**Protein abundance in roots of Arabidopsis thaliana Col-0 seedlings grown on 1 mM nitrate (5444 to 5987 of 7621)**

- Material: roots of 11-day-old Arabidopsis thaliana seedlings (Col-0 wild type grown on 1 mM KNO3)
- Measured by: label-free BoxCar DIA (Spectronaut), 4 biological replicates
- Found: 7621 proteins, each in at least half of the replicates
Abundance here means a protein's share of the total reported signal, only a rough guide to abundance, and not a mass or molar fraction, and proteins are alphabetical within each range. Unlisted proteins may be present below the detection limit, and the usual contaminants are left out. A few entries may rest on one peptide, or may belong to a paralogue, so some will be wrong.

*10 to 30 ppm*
gene name	description
ABCB21	ABC transporter B family member 21
At3g25150	Nuclear transport factor 2 (NTF2) family protein with RNA binding (RRM-RBD-RNP motifs) domain-containing protein
PATL6	Patellin-6
PMEI4	Pectinesterase inhibitor 4

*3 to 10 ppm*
gene	name
4CL3	4-coumarate--CoA ligase 3
4CLL9	4-coumarate--CoA ligase-like 9
AAE2	Isovalerate--CoA ligase AAE2
AAO3	Abscisic-aldehyde oxidase
ABCI10	ABC transporter I family member 10
ACS12	Probable aminotransferase ACS12
ACX1.2	Putative peroxisomal acyl-coenzyme A oxidase 1.2
ADO1	Adagio protein 1
AGP30	Non-classical arabinogalactan protein 30
AHK4	Histidine kinase 4
AHL22	AT-hook motif nuclear-localized protein 22
AHL23	AT-hook motif nuclear-localized protein 23
AHL6	AT-hook motif nuclear-localized protein 6
AL3	PHD finger protein ALFIN-LIKE 3
ALKBH1C	DNA N(6)-methyladenine demethylase ALKBH1C
ALN	Allantoinase
AMT2	Ammonium transporter 2
AO1	Primary amine oxidase 1
APK2	Adenylyl-sulfate kinase 2, chloroplastic
APRR7	Two-component response regulator-like APRR7
ARAC3	Rac-like GTP-binding protein ARAC3
ARAC5	Rac-like GTP-binding protein ARAC5
ARR2	Two-component response regulator ARR2
ASB1	Anthranilate synthase beta subunit 1, chloroplastic
ASB2	Anthranilate synthase beta subunit 2, chloroplastic
ASHR2	Histone-lysine N-methyltransferase ASHR2
ASIL1	Trihelix transcription factor ASIL1
ASPG2	Protein ASPARTIC PROTEASE IN GUARD CELL 2
At1g03140	splicing factor Prp18 family protein
At1g05910	ATPase family AAA domain-containing protein At1g05910
At1g05950	DRBM domain-containing protein
At1g08315	ARM repeat superfamily protein
At1g10510	RNI-like superfamily protein
At1g10820	At1g10820
At1g10890	Uncharacterized protein At1g10890
At1g11940	Core-2/I-branching beta-1%2C6-N-acetylglucosaminyltransferase family protein
At1g12200	Flavin-containing monooxygenase FMO GS-OX-like 2
At1g12380	DUF7963 domain-containing protein
At1g12800	Nucleic acid-binding%2C OB-fold-like protein
At1g13730	Nuclear transport factor 2 (NTF2) family protein with RNA binding (RRM-RBD-RNP motifs) domain-containing protein
At1g14300	ARM repeat superfamily protein
At1g21580	Uncharacterized protein At1g21580
At1g22930	T-complex protein 11
At1g24130	Transducin/WD40 repeat-like superfamily protein
AT1G24340	FAD/NAD(P)-binding oxidoreductase family protein
At1g24430	HXXXD-type acyl-transferase family protein
At1g26170	ARM repeat superfamily protein
At1g27330	Ribosome associated membrane protein RAMP4
At1g27752	Ubiquitin system component Cue protein
At1g28670	GDSL esterase/lipase At1g28670
AT1G29050	TRICHOME BIREFRINGENCE-LIKE 38
At1g29060	Bet1-like protein At1g29060
At1g29770	Haloacid dehalogenase-like hydrolase (HAD) superfamily protein
At1g29840	alpha/beta-Hydrolases superfamily protein
At1g30820	CTP synthase family protein
AT1G31870	pre-mRNA-splicing factor of RES complex protein
At1g48440	B-cell receptor-associated 31-like protein
At1g50140	P-loop containing nucleoside triphosphate hydrolases superfamily protein
At1g53430	Probable LRR receptor-like serine/threonine-protein kinase At1g53430
At1g55000	F-box protein At1g55000
At1g55830	coiled-coil protein
AT1G56050	GTP-binding protein-like protein
At1g56460	HIT zinc finger and PAPA-1-like domain-containing protein
At1g59710	actin cross-linking protein (DUF569)
At1g60080	3'-5'-exoribonuclease family protein
At1g62120	Mitochondrial transcription termination factor family protein
At1g63310	Uncharacterized protein At1g63310
At1g64760	Glucan endo-1,3-beta-glucosidase 8
At1g72500	inter alpha-trypsin inhibitor%2C heavy chain-like protein
At1g72880	Survival protein SurE-like phosphatase/nucleotidase
At1g74440	ER membrane protein%2C putative (DUF962)
At1g75030	thaumatin-like protein 3
At1g75510	Transcription initiation factor IIF%2C beta subunit
At1g75670	DNA-directed RNA polymerase
At1g77480	Eukaryotic aspartyl protease family protein
At1g79270	evolutionarily conserved C-terminal region 8
At2g02170	Remorin family protein
At2g03430	Ankyrin repeat family protein
At2g04520	Nucleic acid-binding%2C OB-fold-like protein
At2g04850	Cytochrome b561 and DOMON domain-containing protein At2g04850
At2g15730	P-loop containing nucleoside triphosphate hydrolases superfamily protein
At2g16250	Probable LRR receptor-like serine/threonine-protein kinase At2g16250
At2g17705	methionine-S-oxide reductase
At2g20960	phospholipase-like protein (PEARLI 4) family protein
At2g25240	Serpin-Z10
At2g25620	Probable protein phosphatase 2C 22
At2g25970	KH domain-containing protein
At2g27630	Ubiquitin carboxyl-terminal hydrolase-related protein
At2g30320	Putative tRNA pseudouridine synthase
At2g31240	Tetratricopeptide repeat (TPR)-like superfamily protein
At2g31340	embryo defective 1381
At2g31410	coiled-coil protein
At2g31540	GDSL esterase/lipase At2g31540
At2g34530	transmembrane protein
At2g34540	Uncharacterized protein
At2g34810	Berberine bridge enzyme-like 16
At2g37470	Histone H2B.4
At2g37990	Ribosome biogenesis regulatory protein homolog
At2g39795	Uncharacterized protein At2g39795, mitochondrial
At2g39960	Signal peptidase complex subunit 2
At2g41490	UDP-glcnac-adolichol phosphate glcnac-1-p-transferase
At2g42310	ESSS subunit of NADH
At2g43110	U3 containing 90S pre-ribosomal complex subunit
At2g43250	transmembrane protein
At2g43890	Pectin lyase-like superfamily protein
At2g44200	pre-mRNA splicing factor domain-containing protein
At2g45260	myosin-4 protein (DUF641)
At2g46260	BTB/POZ domain-containing protein At2g46260
At2g46630	serine/arginine repetitive matrix protein
At2g48020	Sugar transporter ERD6-like 7
At3g01980	NAD(P)-binding Rossmann-fold superfamily protein
At3g03010	Peptidyl-tRNA hydrolase II (PTH2) family protein
At3g03040	F-box protein At3g03040
At3g03070	NADH dehydrogenase [ubiquinone] iron-sulfur protein 6, mitochondrial
At3g03590	SWIB/MDM2 domain superfamily protein
At3g04860	AT3g04860/T9J14_19
At3g05050	Protein kinase superfamily protein
At3g06320	Ribosomal protein L33 family protein
At3g06778	Chaperone DnaJ-domain superfamily protein
AT3G07060	NHL domain-containing protein
AT3G08670	serine/arginine repetitive matrix-like protein
At3g09010	Protein kinase superfamily protein
At3g10210	SEC14 cytosolic factor family protein / phosphoglyceride transfer family protein
At3g11560	LETM1-like protein
At3g14090	exocyst subunit exo70 family protein D3
AT3G18370	C2 domain-containing protein
At3g18580	Nucleic acid-binding%2C OB-fold-like protein
At3g19080	SWIB complex BAF60b domain-containing protein
At3g21140	Pyridoxamine 5'-phosphate oxidase family protein
At3g21465	adenylyl cyclase
At3g23900	RNA recognition motif (RRM)-containing protein
AT3G24200	FAD/NAD(P)-binding oxidoreductase family protein
AT3G24420	alpha/beta-Hydrolases superfamily protein
At3g26440	transmembrane protein%2C putative (DUF707)
At3g27230	S-adenosyl-L-methionine-dependent methyltransferases superfamily protein
At3g27700	Zinc finger CCCH domain-containing protein 41
AT3G28290	transmembrane protein%2C putative (DUF677)
AT3G29400	exocyst subunit exo70 family protein E1
At3g32930	6%2C7-dimethyl-8-ribityllumazine synthase
At3g44380	Late embryogenesis abundant (LEA) hydroxyproline-rich glycoprotein family
AT3G44850	Protein kinase superfamily protein
At3g46920	kinase superfamily with octicosapeptide/Phox/Bem1p domain-containing protein
At3g49000	RNA polymerase III subunit RPC82 family protein
At3g50370	Uncharacterized protein
At3g50850	Putative methyltransferase family protein
At3g51340	Eukaryotic aspartyl protease family protein
At3g53390	Transducin/WD40 repeat-like superfamily protein
At3g54130	Ataxin-3 homolog
AT3G56430	import inner membrane translocase subunit
At3g57570	ARM repeat superfamily protein
At3g58470	nucleic acid binding / methyltransferase
At3g58640	Mitogen activated protein kinase kinase kinase-like protein
At3g59630	diphthamide synthesis DPH2 family protein
At3g60300	RWD domain-containing protein
At3g61200	Thioesterase superfamily protein
At3g61690	nucleotidyltransferase
At3g61750	Cytochrome b561 and DOMON domain-containing protein At3g61750
At3g62240	RING/U-box superfamily protein
At3g62290	ADP-ribosylation factor A1E
At4g00585	transmembrane protein
At4g01920	Cysteine/Histidine-rich C1 domain family protein
At4g05220	Late embryogenesis abundant (LEA) hydroxyproline-rich glycoprotein family
At4g08310	DNA ligase
At4g08580	microfibrillar-associated protein-like protein
AT4G08810	calcium ion binding protein
At4g09200	SPla/RYanodine receptor (SPRY) domain-containing protein
At4g10110	RNA-binding (RRM/RBD/RNP motifs) family protein
At4g12300	cytochrome P450%2C family 706%2C subfamily A%2C polypeptide 4
At4g12770	Auxilin-related protein 2
At4g12790	P-loop containing nucleoside triphosphate hydrolases superfamily protein
At4g13160	zein-binding protein (Protein of unknown function%2C DUF593)
At4g13270	Late embryogenesis abundant (LEA) hydroxyproline-rich glycoprotein family
At4g15420	Ubiquitin fusion degradation UFD1 family protein
At4g16770	2-oxoglutarate (2OG) and Fe(II)-dependent oxygenase superfamily protein
AT4G17100	poly(U)-specific endoribonuclease-B protein
At4g17270	Putative MO25-like protein At4g17270
At4g17480	alpha/beta-Hydrolases superfamily protein
At4g18500	Uncharacterized protein AT4g18500
At4g18905	Transducin/WD40 repeat-like superfamily protein
At4g21110	G10 family protein
At4g21700	DUF2921 family protein%2C putative (DUF2921)
At4g23860	PHD finger protein-like protein
At4g24730	Manganese-dependent ADP-ribose/CDP-alcohol diphosphatase
At4g27120	DDRGK domain-containing protein 1
At4g27750	binding protein
At4g28400	Probable protein phosphatase 2C 58
At4g28550	Ypt/Rab-GAP domain of gyp1p superfamily protein
At4g33540	metallo-beta-lactamase family protein
At4g33625	vacuole protein
At4g33945	ARM repeat superfamily protein
At4g34215	Probable carbohydrate esterase At4g34215
At4g35880	Eukaryotic aspartyl protease family protein
At4g36080	phosphotransferases/inositol or phosphatidylinositol kinase
At4g36440	G-protein coupled receptor
At4g39680	SAP domain-containing protein
At4g40042	Microsomal signal peptidase 12 kDa subunit (SPC12)
AT5G01400	HEAT repeat-containing protein
At5g03660	transcriptional activator (DUF662)
At5g04520	3-oxoacyl-acyl-carrier synthase-like protein (Protein of unknown function DUF455)
At5g04610	S-adenosyl-L-methionine-dependent methyltransferases superfamily protein
At5g04710	Zn-dependent exopeptidases superfamily protein
At5g07380	Uncharacterized protein
AT5G08450	zinc finger CCCH domain protein
At5g10070	RNase L inhibitor protein-like protein
At5g11000	DUF868 family protein
At5g16040	Regulator of chromosome condensation (RCC1) family protein
At5g17010	D-xylose-proton symporter-like 2
At5g18210	NAD(P)-binding Rossmann-fold superfamily protein
At5g18230	transcription regulator NOT2/NOT3/NOT5 family protein
At5g18850	Low-density receptor-like protein
At5g19100	Eukaryotic aspartyl protease family protein
At5g19420	Regulator of chromosome condensation (RCC1) family with FYVE zinc finger domain-containing protein
At5g22100	Probable RNA 3'-terminal phosphate cyclase-like protein
AT5G22870	Late embryogenesis abundant (LEA) hydroxyproline-rich glycoprotein family
At5g23490	Uncharacterized protein
At5g23840	MD-2-related lipid recognition domain-containing protein
At5g28370	Pentatricopeptide repeat (PPR) superfamily protein
At5g32450	RNA binding (RRM/RBD/RNP motifs) family protein
At5g35170	Adenylate kinase 5, chloroplastic
AT5G35690	zinc metalloproteinase-like protein
At5g37475	Translation initiation factor eIF3 subunit
AT5G41120	Esterase/lipase/thioesterase family protein
At5g50330	Protein kinase superfamily protein
At5g50840	alpha-taxilin-like protein
At5g54820	Putative F-box/LRR-repeat protein At5g54820
At5g54830	Cytochrome b561, DM13 and DOMON domain-containing protein At5g54830
At5g56730	Zinc protease PQQL-like
At5g57830	zein-binding protein (Protein of unknown function%2C DUF593)
At5g58030	Transport protein particle (TRAPP) component
At5g60170	RNA binding (RRM/RBD/RNP motifs) family protein
At5g60590	DHBP synthase RibB-like alpha/beta domain-containing protein
At5g61350	Probable receptor-like protein kinase At5g61350
At5g61510	GroES-like zinc-binding alcohol dehydrogenase family protein
At5g61530	Uncharacterized Rho GTPase-activating protein At5g61530
At5g62930	GDSL esterase/lipase At5g62930
AT5G63060	Sec14p-like phosphatidylinositol transfer family protein
At5g64090	hyccin
At5g65490	Protein ecdysoneless homolog
At5g66090	cell wall integrity/stress response component
At5g66180	S-adenosyl-L-methionine-dependent methyltransferases superfamily protein
At5g66550	Maf-like protein
At5g67610	transmembrane protein (DUF2215)
ATG4B	Cysteine protease ATG4b
atpA	ATP synthase subunit alpha, chloroplastic
BAG1	BAG family molecular chaperone regulator 8, chloroplastic
BHLH3	Transcription factor bHLH3
BOLA1	Protein BOLA1, chloroplastic
BSK8	Serine/threonine-protein kinase BSK8
BXL1	Beta-D-xylosidase 1
CALS6	Putative callose synthase 6
CALS7	Callose synthase 7
CAMTA3	Calmodulin-binding transcription activator 3
CAO	Chlorophyllide a oxygenase, chloroplastic
CASP1	Casparian strip membrane protein 1
CBC2	Serine/threonine-protein kinase 52
CBSDUF6	DUF21 domain-containing protein At4g33700
CBSDUF7	DUF21 domain-containing protein At1g47330
CCZ1A	Vacuolar fusion protein CCZ1 homolog A
CDKD-2	Cyclin-dependent kinase D-2
CHR5	Protein CHROMATIN REMODELING 5
CIA1	Protein CIA1
CIP111	Calmodulin-interacting protein 111
CIP7	COP1-interacting protein 7
CIPK12	CBL-interacting serine/threonine-protein kinase 12
CIPK26	CBL-interacting serine/threonine-protein kinase 26
CKL6	Casein kinase 1-like protein 6
CLPT2	ATP-dependent Clp protease ATP-binding subunit CLPT2, chloroplastic
CLS	Cardiolipin synthase (CMP-forming)
CNGC5	Probable cyclic nucleotide-gated ion channel 5
COB	Protein COBRA
CPK12	Calcium-dependent protein kinase 12
CPK30	Calcium-dependent protein kinase 30
CRK2	Cysteine-rich receptor-like protein kinase 2
CRK3	Cysteine-rich receptor-like protein kinase 3
CRY2	Cryptochrome-2
CXE11	Probable carboxylesterase 11
CYCL1-1	Cyclin-L1-1
CYCT1-4	Cyclin-T1-4
CYP72A13	Cytochrome P450 72A13
CYP86A4	Cytochrome P450 86A4
CYP94B1	Cytochrome P450 94B1
D14	Strigolactone esterase D14
DAR1	Protein DA1-related 1
DAR5	Protein DA1-related 5
DCP2	mRNA-decapping enzyme subunit 2
DEGP2	Protease Do-like 2, chloroplastic
DER2.1	Derlin-2.1
DGR1	Protein DUF642 L-GALACTONO-1,4-LACTONE-RESPONSIVE GENE 1
DHAR3	Glutathione S-transferase DHAR3, chloroplastic
DRB1	Double-stranded RNA-binding protein 1
DTX54	Protein DETOXIFICATION 54
DTX6	Protein DETOXIFICATION 6
E1-BETA-2	Pyruvate dehydrogenase E1 component subunit beta-3, chloroplastic
ECH2	Enoyl-CoA hydratase 2, peroxisomal
EDD1	Glycine--tRNA ligase, chloroplastic/mitochondrial 2
EIF4B1	Eukaryotic translation initiation factor 4B1
EIF4B3	Eukaryotic translation initiation factor 4B3
EMB2761	Threonine--tRNA ligase, chloroplastic/mitochondrial 2
EML3	Protein EMSY-LIKE 3
ENDO4	Endonuclease 4
EREX	PX domain-containing protein EREX
ERF1-1	Eukaryotic peptide chain release factor subunit 1-1
EXA1	Protein ESSENTIAL FOR POTEXVIRUS ACCUMULATION 1
EXLA1	Expansin-like A1
FAB2	Stearoyl-[acyl-carrier-protein] 9-desaturase 7, chloroplastic
FAR1	Fatty acyl-CoA reductase 1
FAX3	Protein FATTY ACID EXPORT 3, chloroplastic
FBP1	Folate-binding protein 1
FDM1	Factor of DNA methylation 1
FH7	Formin-like protein 7
FKBP53	Peptidyl-prolyl cis-trans isomerase FKBP53
FLA17	Fasciclin-like arabinogalactan protein 17
FLXL4	Protein FLX-like 4
FOLD1	Bifunctional protein FolD 1, mitochondrial
FTCD-L	Formiminotransferase cyclodeaminase-like protein
FTSZ2-2	Cell division protein FtsZ homolog 2-2, chloroplastic
FUT9	Probable fucosyltransferase 9
GAD4	Glutamate decarboxylase 4
GATA	Glutamyl-tRNA(Gln) amidotransferase subunit A, chloroplastic/mitochondrial
GC5	Golgin candidate 5
GCL1	LanC-like protein GCL1
GCN2	eIF-2-alpha kinase GCN2
GCS1	Mannosyl-oligosaccharide glucosidase GCS1
GFAT1	Glutamine--fructose-6-phosphate aminotransferase [isomerizing] 1
GFT1	GDP-fucose transporter 1
GGP4	Gamma-glutamyl peptidase 4
GI	Protein GIGANTEA
GIP1	GBF-interacting protein 1
GLO3	Peroxisomal (S)-2-hydroxyacid oxidase GLO3
GOS11	Golgi SNAP receptor complex member 1-1
GRF11	14-3-3-like protein GF14 omicron
GSTF7	Glutathione S-transferase F7
GTE1	Transcription factor GTE1
GTE4	Transcription factor GTE4
GTF2H2	General transcription factor IIH subunit 2
HDT4	Histone deacetylase HDT4
HMA5	Probable copper-transporting ATPase HMA5
HMGB10	High mobility group B protein 10
HOS15	WD40 repeat-containing protein HOS15
HSP21.7	21.7 kDa class VI heat shock protein
HSP70-15	Heat shock 70 kDa protein 15
HXK2	Hexokinase-2
I-2	Protein phosphatase inhibitor 2
IP5P15	Type II inositol polyphosphate 5-phosphatase 15
IPK1	Inositol-pentakisphosphate 2-kinase
IQD28	Protein IQ-DOMAIN 28
JMJ24	E3 ubiquitin-protein ligase JMJ24
KAI2	Probable esterase KAI2
KCS4	3-ketoacyl-CoA synthase 4
KIN12	SNF1-related protein kinase catalytic subunit alpha KIN12
KIN12D	Kinesin-like protein KIN-12D
KIN14J	Kinesin-like protein KIN-14J
KIN4A	Kinesin-like protein KIN-4A
KIN6	Kinesin-like protein KIN-6
KIN7K	Kinesin-like protein KIN-7K, chloroplastic
KIN7M	Kinesin-like protein KIN-7M, chloroplastic
KINB1	SNF1-related protein kinase regulatory subunit beta-1
KOR2	Endoglucanase 7
KPHMT1	3-methyl-2-oxobutanoate hydroxymethyltransferase 1, mitochondrial
KTN80.2	Katanin p80 WD40 repeat-containing subunit B1 homolog KTN80.2
LAC1	Laccase-1
LAC17	Laccase-17
LFG2	Protein LIFEGUARD 2
LGALDH	L-galactose dehydrogenase
LIP1	Small GTPase LIP1
LPP3	Putative lipid phosphate phosphatase 3, chloroplastic
LPPB	Probable lipid phosphate phosphatase beta
LPPE1	Lipid phosphate phosphatase epsilon 1, chloroplastic
LRX5	Leucine-rich repeat extensin-like protein 5
LTI65	Low-temperature-induced 65 kDa protein
LTPG17	Non-specific lipid transfer protein GPI-anchored 17
LYM3	LysM domain-containing GPI-anchored protein 3
MAN6	Mannan endo-1,4-beta-mannosidase 6
MBD10	Methyl-CpG-binding domain-containing protein 10
MCM5	DNA replication licensing factor MCM5
MCM6	DNA replication licensing factor MCM6
MCTP11	Multiple C2 domain and transmembrane region protein 11
MEB1	Membrane protein of ER body 1
MED12	Mediator of RNA polymerase II transcription subunit 12
MED13	Mediator of RNA polymerase II transcription subunit 13
MED27	Mediator of RNA polymerase II transcription subunit 27
MEE39	Probable LRR receptor-like serine/threonine-protein kinase MEE39
MES15	Putative methylesterase 15, chloroplastic
MES9	Methylesterase 9
MFDX2	Adrenodoxin-like protein 2, mitochondrial
MHX	Magnesium/proton exchanger
MKK4	Mitogen-activated protein kinase kinase 4
MOS1	Protein MODIFIER OF SNC1 1
MPK19	Mitogen-activated protein kinase 19
MPK2	Mitogen-activated protein kinase 2
MRS2-1	Magnesium transporter MRS2-1
MSL6	Mechanosensitive ion channel protein 6
MTPA2	Metal tolerance protein A2
MYB30	Transcription factor MYB30
NAC014	NAC domain-containing protein 14
NADKC	Calmodulin calcium-dependent NAD kinase
NANA	Aspartic proteinase NANA, chloroplast
NAR1	Protein NAR1
NLP4	Protein NLP4
NPC4	Non-specific phospholipase C4
NPF2.7	Protein NRT1/ PTR FAMILY 2.7
NPF5.13	Protein NRT1/ PTR FAMILY 5.13
NRPB7	DNA-directed RNA polymerase II subunit 7
NUDT25	Nudix hydrolase 25
NUG2	Nuclear/nucleolar GTPase 2
NUP133	Nuclear pore complex protein NUP133
NUP35	Nuclear pore complex protein NUP35
NUP58	Nuclear pore complex protein NUP58
NUP88	Nuclear pore complex protein NUP88
OFUT39	O-fucosyltransferase 39
PANK2	Pantothenate kinase 2
PAPS1	Nuclear poly(A) polymerase 1
PARP2	Poly [ADP-ribose] polymerase 2
PCMP-H28	Pentatricopeptide repeat-containing protein At4g21065
PCMP-H53	Pentatricopeptide repeat-containing protein At4g33170
PDF1A	Peptide deformylase 1A, chloroplastic/mitochondrial
PDH-E1 BETA	Pyruvate dehydrogenase E1 component subunit beta-2, chloroplastic
PDL2	Pterin-4-alpha-carbinolamine dehydratase 2, mitochondrial
PDP1	PWWP domain-containing protein 1
PDP2	PWWP domain-containing protein 2
PDV2	Plastid division protein PDV2
PER35	Peroxidase 35
PER38	Peroxidase 38
PFP-BETA2	Pyrophosphate--fructose 6-phosphate 1-phosphotransferase subunit beta 2
PHS1	Alpha-glucan phosphorylase 1
PHT4;4	Ascorbate transporter, chloroplastic
PHYL2.2	Phytolongin Phyl2.2
PKS3	Protein PHYTOCHROME KINASE SUBSTRATE 3
PLP3B	Thioredoxin domain-containing protein PLP3B
PMD1	Peroxisomal and mitochondrial division factor 1
PME1	Pectinesterase 1
PME16	Probable pectinesterase/pectinesterase inhibitor 16
PME8	Probable pectinesterase 8
POLIB	DNA polymerase I B, chloroplastic/mitochondrial
PP2A6	Protein PHLOEM PROTEIN 2-LIKE A6
PP2C46	Probable protein phosphatase 2C 46
PP2C68	Probable protein phosphatase 2C 68
PRA1F4	PRA1 family protein F4
PRMT11	Protein arginine N-methyltransferase 1.1
PROT3	Proline transporter 3
PRP38	Pre-mRNA-splicing factor 38
PRP39-2	Pre-mRNA-processing factor 39-2
PRS2	Ribose-phosphate pyrophosphokinase 2, chloroplastic
PSI3	Protein PSK SIMULATOR 3
PSKR2	Phytosulfokine receptor 2
PTAC14	Protein PLASTID TRANSCRIPTIONALLY ACTIVE 14
PTI11	PTI1-like tyrosine-protein kinase 1
PUB43	U-box domain-containing protein 43
PUX2	Plant UBX domain-containing protein 2
PXC3	Leucine-rich repeat receptor-like tyrosine-protein kinase PXC3
PXN	Peroxisomal nicotinamide adenine dinucleotide carrier
QS	Quinolinate synthase, chloroplastic
RABA1C	Ras-related protein RABA1c
RABF1	Ras-related protein RABF1
RALFL34	Protein RALF-like 34
RAP74	Transcription initiation factor IIF subunit alpha
REIL1	Cytoplasmic 60S subunit biogenesis factor REI1 homolog 1
RFC4	Replication factor C subunit 4
RGLG2	E3 ubiquitin-protein ligase RGLG2
RH12	DEAD-box ATP-dependent RNA helicase 12
RH21	DEAD-box ATP-dependent RNA helicase 21
RH26	DEAD-box ATP-dependent RNA helicase 26
RH35	DEAD-box ATP-dependent RNA helicase 35
RKF3	Probable LRR receptor-like serine/threonine-protein kinase RKF3
RLT1	Homeobox-DDT domain protein RLT1
RPL13	Large ribosomal subunit protein uL13c
RPL13AC	Large ribosomal subunit protein uL13x
RPL39A	Large ribosomal subunit protein eL39z/eL39x
RPN13	26S proteasome regulatory subunit RPN13
RPP8L3	Disease resistance RPP8-like protein 3
RPP8L4	Probable disease resistance RPP8-like protein 4
RPS14B	Small ribosomal subunit protein uS11y
RPS19A	Small ribosomal subunit protein eS19z
RRL	Protein RETARDED ROOT GROWTH-LIKE
SAC1	Phosphatidylinositol-3-phosphatase SAC1
SAG101	Senescence-associated carboxylesterase 101
SAMC1	S-adenosylmethionine carrier 1, chloroplastic/mitochondrial
SAT1	Serine acetyltransferase 1, chloroplastic
SBE2.1	1,4-alpha-glucan-branching enzyme 2-1, chloroplastic/amyloplastic
SBT3.5	Subtilisin-like protease SBT3.5
SCD2	Coiled-coil domain-containing protein SCD2
SCL14	Scarecrow-like protein 14
SCPL15	Serine carboxypeptidase-like 15
SCT	Spermidine coumaroyl-CoA acyltransferase
SCYL2A	SCY1-like protein 2 A
SCYL2B	SCY1-like protein 2 B
SDC	Serine decarboxylase
SDF2	Stromal cell-derived factor 2-like protein
SDP1	Triacylglycerol lipase SDP1
SEC1B	Protein transport Sec1b
SEH1	Protein SEH1
SHL	Chromatin remodeling protein SHL
SIZ1	E3 SUMO-protein ligase SIZ1
SKIP15	SKP1-interacting partner 15
SKP1B	SKP1-like protein 1B
SLK3	Probable transcriptional regulator SLK3
SNAP33	SNAP25 homologous protein SNAP33
SOG1	SUPPRESSOR OF GAMMA RESPONSE 1
SOT17	Cytosolic sulfotransferase 17
SRF1	Protein STRUBBELIG-RECEPTOR FAMILY 1
STR16	Thiosulfate sulfurtransferase 16, chloroplastic
SUFE1	SufE-like protein 1, chloroplastic/mitochondrial
SYP22	Syntaxin-22
TAF15B	Transcription initiation factor TFIID subunit 15b
TAF6	Transcription initiation factor TFIID subunit 6
TBL14	Protein trichome birefringence-like 14
TFB1-1	General transcription and DNA repair factor IIH subunit TFB1-1
TGD1	Protein TRIGALACTOSYLDIACYLGLYCEROL 1, chloroplastic
THO5B	THO complex subunit 5B
THO6	THO complex subunit 6
TIC56	Protein TIC 56, chloroplastic
TMN4	Transmembrane 9 superfamily member 4
TOC120	Translocase of chloroplast 120, chloroplastic
TOL2	TOM1-like protein 2
TOP6A	DNA topoisomerase 6 subunit A
TPS16	Putative terpenoid synthase 16
TRX2	Thioredoxin H2
TT9	Protein TRANSPARENT TESTA 9
TYRAAT2	Arogenate dehydrogenase 2, chloroplastic
UBP27	Ubiquitin carboxyl-terminal hydrolase 27
UEV1D	Ubiquitin-conjugating enzyme E2 variant 1D
UGT76D1	UDP-glycosyltransferase 76D1
UGT76E7	UDP-glycosyltransferase 76E7
UGT76F1	UDP-glycosyltransferase 76F1
UGT84A4	UDP-glycosyltransferase 84A4
UGT86A2	UDP-glycosyltransferase 86A2
UPL4	E3 ubiquitin-protein ligase UPL4
UPL6	E3 ubiquitin-protein ligase UPL6
UPL7	E3 ubiquitin-protein ligase UPL7
VSR3	Vacuolar-sorting receptor 3
VSR6	Vacuolar-sorting receptor 6
WRKY1	WRKY transcription factor 1
XCP1	Cysteine protease XCP1
XLG3	Extra-large guanine nucleotide-binding protein 3
XRN2	5'-3' exoribonuclease 2
XRN4	5'-3' exoribonuclease 4
YY1	Zinc finger transcription factor YY1
ZFN1	Zinc finger CCCH domain-containing protein 33
ZFWD2	Zinc finger CCCH domain-containing protein 63
ZIFL1	Protein ZINC INDUCED FACILITATOR-LIKE 1